== KLHDC4 – Kelch domain containing 4, Sus scrofa ==

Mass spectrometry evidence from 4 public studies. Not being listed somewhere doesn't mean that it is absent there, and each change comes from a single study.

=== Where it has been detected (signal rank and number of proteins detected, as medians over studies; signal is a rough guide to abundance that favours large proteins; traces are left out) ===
pancreas — rank 3200 of 6500 (2 studies, 2600 to 3800)
liver — rank 3700 of 5600 (1 study)
pancreatic ductal organoids — rank 5500 of 8300 (1 study)